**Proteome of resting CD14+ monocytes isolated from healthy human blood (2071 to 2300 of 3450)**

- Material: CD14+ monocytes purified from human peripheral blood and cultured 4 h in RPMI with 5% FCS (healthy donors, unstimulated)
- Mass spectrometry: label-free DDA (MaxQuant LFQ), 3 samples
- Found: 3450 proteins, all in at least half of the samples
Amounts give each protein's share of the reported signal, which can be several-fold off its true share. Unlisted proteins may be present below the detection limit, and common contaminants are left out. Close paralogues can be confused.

- GYS1 Glycogen [starch] synthase, muscle	16 ppm
- STXBP3 Syntaxin-binding protein 3	16 ppm
- IRAK3 Interleukin-1 receptor-associated kinase 3	16 ppm
- PRPSAP1 Phosphoribosyl pyrophosphate synthase-associated protein 1	16 ppm
- GTF2B Transcription initiation factor IIB	16 ppm
- CDKN2AIP CDKN2A-interacting protein	16 ppm
- TUBB6 Tubulin beta-6 chain	16 ppm
- NHP2 H/ACA ribonucleoprotein complex subunit 2	16 ppm
- VDAC3 Non-selective voltage-gated ion channel VDAC3	16 ppm
- RCN1 Reticulocalbin-1	16 ppm
- GNG10 Guanine nucleotide-binding protein G(I)/G(S)/G(O) subunit gamma-10	16 ppm
- RAMAC RNA guanine-N7 methyltransferase activating subunit	16 ppm
- ITPK1 Inositol-tetrakisphosphate 1-kinase	16 ppm
- ZPR1 Zinc finger protein ZPR1	16 ppm
- ANKRD13A Ankyrin repeat domain-containing protein 13A	16 ppm
- COA3 Cytochrome c oxidase assembly factor 3 homolog, mitochondrial	16 ppm
- ITSN2 Intersectin-2	16 ppm
- EML4 Echinoderm microtubule-associated protein-like 4	16 ppm
- NDUFB3 NADH dehydrogenase [ubiquinone] 1 beta subcomplex subunit 3	16 ppm
- HAGH Hydroxyacylglutathione hydrolase, mitochondrial	16 ppm
- TIMM13 Mitochondrial import inner membrane translocase subunit Tim13	16 ppm
- PLAA Phospholipase A-2-activating protein	16 ppm
- RAP1A Ras-related protein Rap-1A	16 ppm, found in 2 of 3
- FMR1 Fragile X messenger ribonucleoprotein 1	16 ppm
- CREG1 Protein CREG1	16 ppm
- ERBIN Erbin	15 ppm
- TBL2 Transducin beta-like protein 2	15 ppm
- ERAP1 Endoplasmic reticulum aminopeptidase 1	15 ppm
- ELOB Elongin-B	15 ppm, found in 2 of 3
- EIF4G2 Eukaryotic translation initiation factor 4 gamma 2	15 ppm
- ATP5MG ATP synthase F(0) complex subunit g, mitochondrial	15 ppm
- DARS2 Aspartate--tRNA ligase, mitochondrial	15 ppm
- GMPPB Mannose-1-phosphate guanylyltransferase catalytic subunit beta	15 ppm
- TGOLN2 Trans-Golgi network integral membrane protein 2	15 ppm
- MESD LRP chaperone MESD	15 ppm
- SORD Sorbitol dehydrogenase	15 ppm
- MTARC1 Mitochondrial amidoxime-reducing component 1	15 ppm
- PPIL4 Peptidyl-prolyl cis-trans isomerase-like 4	15 ppm
- UMPS Uridine 5'-monophosphate synthase	15 ppm
- STK38 Serine/threonine-protein kinase 38	15 ppm
- SMARCC1 SWI/SNF complex subunit SMARCC1	15 ppm
- MAVS Mitochondrial antiviral-signaling protein	15 ppm
- TBXAS1 Thromboxane-A synthase	15 ppm
- VNN2 Pantetheine hydrolase VNN2	15 ppm
- CDK11A/CDK11B Cyclin-dependent kinase 11A	15 ppm
- MAP1S Microtubule-associated protein 1S	15 ppm
- RTRAF RNA transcription, translation and transport factor protein	15 ppm
- ABCF3 ATP-binding cassette sub-family F member 3	15 ppm
- MYG1 MYG1 exonuclease	15 ppm
- EXOSC6 Exosome complex component MTR3	15 ppm
- TIAL1 Nucleolysin TIAR	15 ppm
- VRK1 Serine/threonine-protein kinase VRK1	15 ppm
- MRPS31 Small ribosomal subunit protein mS31	15 ppm
- BORCS6 BLOC-1-related complex subunit 6	15 ppm
- SPART Spartin	15 ppm
- DDX3Y ATP-dependent RNA helicase DDX3Y	15 ppm, found in 2 of 3
- SLAIN2 SLAIN motif-containing protein 2	15 ppm
- PMPCB Mitochondrial-processing peptidase subunit beta	15 ppm
- EEF1E1 Eukaryotic translation elongation factor 1 epsilon-1	15 ppm
- NDUFA3 NADH dehydrogenase [ubiquinone] 1 alpha subcomplex subunit 3	15 ppm, found in 2 of 3
- NUBP2 Cytosolic Fe-S cluster assembly factor NUBP2	15 ppm
- SELENOH Selenoprotein H	15 ppm
- UFC1 Ubiquitin-fold modifier-conjugating enzyme 1	15 ppm
- DNPH1 5-hydroxymethyl-dUMP N-hydrolase	15 ppm
- CAMSAP1 Calmodulin-regulated spectrin-associated protein 1	15 ppm, found in 2 of 3
- PPM1B Protein phosphatase 1B	15 ppm
- FAHD2A/FAHD2B Oxaloacetate tautomerase FAHD2A, mitochondrial	15 ppm
- ENOPH1 Enolase-phosphatase E1	15 ppm
- SUMO4 Small ubiquitin-related modifier 4	15 ppm
- UBTF Nucleolar transcription factor 1	15 ppm
- NELFA Negative elongation factor A	15 ppm
- DMAP1 DNA methyltransferase 1-associated protein 1	15 ppm
- NAA50 N-alpha-acetyltransferase 50	15 ppm
- EXOSC3 Exosome complex component RRP40	15 ppm
- HBS1L HBS1-like protein	15 ppm
- FCGRT IgG receptor FcRn large subunit p51	15 ppm
- CLPB Mitochondrial disaggregase	15 ppm
- MRE11 Double-strand break repair protein MRE11	15 ppm
- GLS Glutaminase kidney isoform, mitochondrial	15 ppm
- RNF20 E3 ubiquitin-protein ligase BRE1A	15 ppm
- TTC1 Tetratricopeptide repeat protein 1	15 ppm
- CLU Clusterin	15 ppm
- TP53BP1 TP53-binding protein 1	15 ppm
- PPP1R10 Serine/threonine-protein phosphatase 1 regulatory subunit 10	15 ppm
- STX6 Syntaxin-6	15 ppm, found in 2 of 3
- ACO1 Cytoplasmic aconitate hydratase	15 ppm
- LSM14A Protein LSM14 homolog A	15 ppm
- BLOC1S2 Biogenesis of lysosome-related organelles complex 1 subunit 2	15 ppm
- NTPCR Cancer-related nucleoside-triphosphatase	15 ppm
- CD47 Leukocyte surface antigen CD47	14 ppm
- UQCR10 Cytochrome b-c1 complex subunit 9	14 ppm
- PPP2R2A Serine/threonine-protein phosphatase 2A 55 kDa regulatory subunit B alpha isoform	14 ppm
- IDH3B Isocitrate dehydrogenase [NAD] subunit beta, mitochondrial	14 ppm, found in 2 of 3
- HP Haptoglobin	14 ppm
- COQ9 Ubiquinone biosynthesis protein COQ9, mitochondrial	14 ppm
- ARL6IP4 ADP-ribosylation factor-like protein 6-interacting protein 4	14 ppm
- EPPK1 Epiplakin	14 ppm, found in 2 of 3
- M6PR Cation-dependent mannose-6-phosphate receptor	14 ppm
- NADSYN1 Glutamine-dependent NAD(+) synthetase	14 ppm
- DHX37 Probable ATP-dependent RNA helicase DHX37	14 ppm, found in 2 of 3
- BLMH Bleomycin hydrolase	14 ppm
- ZRANB2 Zinc finger Ran-binding domain-containing protein 2	14 ppm
- OTULIN Ubiquitin thioesterase otulin	14 ppm, found in 2 of 3
- LARP4B La-related protein 4B	14 ppm
- CGGBP1 CGG triplet repeat-binding protein 1	14 ppm
- XRCC1 DNA repair protein XRCC1	14 ppm
- PGRMC2 Membrane-associated progesterone receptor component 2	14 ppm
- VPS36 Vacuolar protein-sorting-associated protein 36	14 ppm
- TUBG1/TUBG2 Tubulin gamma-1 chain	14 ppm
- CYRIA CYFIP-related Rac1 interactor A	14 ppm
- COX7A2L Cytochrome c oxidase subunit 7A2-like, mitochondrial	14 ppm, found in 2 of 3
- CDK5 Cyclin-dependent kinase 5	14 ppm
- SUMF1 Formylglycine-generating enzyme	14 ppm
- IGKC Immunoglobulin kappa constant	14 ppm
- ADRM1 Proteasomal ubiquitin receptor ADRM1	14 ppm
- SLC1A5 Neutral amino acid transporter B(0)	14 ppm
- SRP72 Signal recognition particle subunit SRP72	14 ppm
- NRDC Nardilysin	14 ppm
- RETREG2 Reticulophagy regulator 2	14 ppm
- PRPSAP2 Phosphoribosyl pyrophosphate synthase-associated protein 2	14 ppm
- UFD1 Ubiquitin recognition factor in ER-associated degradation protein 1	14 ppm
- DNAH8 Dynein axonemal heavy chain 8	14 ppm
- AKAP9 A-kinase anchor protein 9	14 ppm, found in 2 of 3
- TTR Transthyretin	14 ppm
- PTCD3 Small ribosomal subunit protein mS39	14 ppm
- MRPS23 Small ribosomal subunit protein mS23	14 ppm
- ABR Active breakpoint cluster region-related protein	14 ppm
- ISY1 Pre-mRNA-splicing factor ISY1 homolog	14 ppm
- DOCK10 Dedicator of cytokinesis protein 10	14 ppm, found in 2 of 3
- HGFAC Hepatocyte growth factor activator serine protease	14 ppm
- DDX19A ATP-dependent RNA helicase DDX19A	14 ppm
- TCEAL3/TCEAL6/TCEAL5 Transcription elongation factor A protein-like 3	14 ppm
- NCBP2 Nuclear cap-binding protein subunit 2	14 ppm
- ASPH Aspartyl/asparaginyl beta-hydroxylase	14 ppm
- LYAR Cell growth-regulating nucleolar protein	14 ppm
- SHC1 SHC-transforming protein 1	14 ppm
- TBC1D15 TBC1 domain family member 15	14 ppm
- LIG3 DNA ligase 3	14 ppm
- USP9X Ubiquitin carboxyl-terminal hydrolase 9X	14 ppm
- RABGAP1 Rab GTPase-activating protein 1	14 ppm
- TRIR Telomerase RNA component interacting RNase	14 ppm
- RPS6KA4 Ribosomal protein S6 kinase alpha-4	14 ppm
- PI4K2A Phosphatidylinositol 4-kinase type 2-alpha	14 ppm
- OXR1 Oxidation resistance protein 1	14 ppm
- AHCTF1 Protein ELYS	14 ppm
- MRPL15 Large ribosomal subunit protein uL15m	14 ppm
- UBE2O (E3-independent) E2 ubiquitin-conjugating enzyme	14 ppm
- FAHD1 Oxaloacetate tautomerase FAHD1, mitochondrial	14 ppm
- SYNE1 Nesprin-1	14 ppm
- TSTD1 Thiosulfate:glutathione sulfurtransferase	13 ppm, found in 2 of 3
- LCN2 Neutrophil gelatinase-associated lipocalin	13 ppm, found in 2 of 3
- DNASE2 Deoxyribonuclease-2-alpha	13 ppm, found in 2 of 3
- IGHG1 Immunoglobulin heavy constant gamma 1	13 ppm
- DNAJC1 DnaJ homolog subfamily C member 1	13 ppm
- ZNF638 Zinc finger protein 638	13 ppm
- PPIP5K2 Inositol hexakisphosphate and diphosphoinositol-pentakisphosphate kinase 2	13 ppm
- HMGN3 High mobility group nucleosome-binding domain-containing protein 3	13 ppm
- RABEP2 Rab GTPase-binding effector protein 2	13 ppm
- EIF4EBP2 Eukaryotic translation initiation factor 4E-binding protein 2	13 ppm
- RNF2 E3 ubiquitin-protein ligase RING2	13 ppm, found in 2 of 3
- MTFR1L Mitochondrial fission regulator 1-like	13 ppm
- APOOL MICOS complex subunit MIC27	13 ppm
- NXF1 Nuclear RNA export factor 1	13 ppm
- LIMS1 LIM and senescent cell antigen-like-containing domain protein 1	13 ppm
- GNPDA1 Glucosamine-6-phosphate deaminase 1	13 ppm
- AGO1/AGO3/AGO4 Protein argonaute-1	13 ppm
- PPIL3 Peptidyl-prolyl cis-trans isomerase-like 3	13 ppm
- POLD3 DNA polymerase delta subunit 3	13 ppm, found in 2 of 3
- PARP14 Protein mono-ADP-ribosyltransferase PARP14	13 ppm
- WASHC3 WASH complex subunit 3	13 ppm
- DYNLL1 Dynein light chain 1, cytoplasmic	13 ppm
- VTI1A Vesicle transport through interaction with t-SNAREs homolog 1A	13 ppm
- GLTP Glycolipid transfer protein	13 ppm
- HEXIM1 Protein HEXIM1	13 ppm
- RIC8A Chaperone Ric-8A	13 ppm, found in 2 of 3
- NBN Nibrin	13 ppm
- TSSC4 U5 small nuclear ribonucleoprotein TSSC4	13 ppm
- FXR1 RNA-binding protein FXR1	13 ppm
- TNS3 Tensin-3	13 ppm
- PLCL2 Inactive phospholipase C-like protein 2	13 ppm
- PFDN5 Prefoldin subunit 5	13 ppm
- VPS28 Vacuolar protein sorting-associated protein 28 homolog	13 ppm
- GON7 EKC/KEOPS complex subunit GON7	13 ppm, found in 2 of 3
- PLOD3 Multifunctional procollagen lysine hydroxylase and glycosyltransferase LH3	13 ppm
- CTBS Di-N-acetylchitobiase	13 ppm
- MCCC1 Methylcrotonoyl-CoA carboxylase subunit alpha, mitochondrial	13 ppm
- CYBRD1 Plasma membrane ascorbate-dependent reductase CYBRD1	13 ppm
- NCSTN Nicastrin	13 ppm
- HMGCL Hydroxymethylglutaryl-CoA lyase, mitochondrial	13 ppm
- RPAP3 RNA polymerase II-associated protein 3	13 ppm
- P4HA1 Prolyl 4-hydroxylase subunit alpha-1	13 ppm
- SACM1L Phosphatidylinositol-3-phosphatase SAC1	13 ppm
- DHX36 ATP-dependent DNA/RNA helicase DHX36	13 ppm
- DNAJC3 DnaJ homolog subfamily C member 3	13 ppm
- OGT UDP-N-acetylglucosamine--peptide N-acetylglucosaminyltransferase 110 kDa subunit	13 ppm
- ARF1/ARF3 ADP-ribosylation factor 1	13 ppm, found in 2 of 3
- KPNA1 Importin subunit alpha-5	13 ppm, found in 2 of 3
- CD99 CD99 antigen	13 ppm, found in 2 of 3
- NAAA N-acylethanolamine-hydrolyzing acid amidase	13 ppm
- GNB4 Guanine nucleotide-binding protein subunit beta-4	13 ppm, found in 2 of 3
- CCDC50 Coiled-coil domain-containing protein 50	13 ppm
- UBAP1 Ubiquitin-associated protein 1	13 ppm
- NSDHL Sterol-4-alpha-carboxylate 3-dehydrogenase, decarboxylating	13 ppm
- CSTF3 Cleavage stimulation factor subunit 3	13 ppm
- IKBKB Inhibitor of nuclear factor kappa-B kinase subunit beta	13 ppm
- Ube2i SUMO-conjugating enzyme UBC9	13 ppm, found in 2 of 3
- ARHGAP15 Rho GTPase-activating protein 15	13 ppm
- DGKZ Diacylglycerol kinase zeta	13 ppm
- CPNE2 Copine-2	13 ppm
- BLOC1S3 Biogenesis of lysosome-related organelles complex 1 subunit 3	13 ppm, found in 2 of 3
- TRMT61A tRNA (adenine(58)-N(1))-methyltransferase catalytic subunit TRMT61A	13 ppm
- HLA-E HLA class I histocompatibility antigen, alpha chain E	13 ppm
- PPIE Peptidyl-prolyl cis-trans isomerase E	13 ppm, found in 2 of 3
- ROCK2 Rho-associated protein kinase 2	13 ppm, found in 2 of 3
- ADI1 Acireductone dioxygenase	13 ppm
- PPIH Peptidyl-prolyl cis-trans isomerase H	13 ppm
- CD74 HLA class II histocompatibility antigen gamma chain	13 ppm
- TSG101 Tumor susceptibility gene 101 protein	12 ppm, found in 2 of 3
- INTS14 Integrator complex subunit 14	12 ppm
- CD33 Myeloid cell surface antigen CD33	12 ppm
- NCOR2 Nuclear receptor corepressor 2	12 ppm
- GTPBP1 GTP-binding protein 1	12 ppm, found in 2 of 3
- ZC3H14 Zinc finger CCCH domain-containing protein 14	12 ppm
- ENTPD1 Ectonucleoside triphosphate diphosphohydrolase 1	12 ppm
- TMEM209 Transmembrane protein 209	12 ppm
- SMARCA4 SWI/SNF-related matrix-associated actin-dependent regulator of chromatin subfamily A member 4	12 ppm, found in 2 of 3
- NUBP1 Cytosolic Fe-S cluster assembly factor NUBP1	12 ppm
- CNBP CCHC-type zinc finger nucleic acid binding protein	12 ppm, found in 2 of 3
- NDUFS4 NADH dehydrogenase [ubiquinone] iron-sulfur protein 4, mitochondrial	12 ppm
- RBMS1 RNA-binding motif, single-stranded-interacting protein 1	12 ppm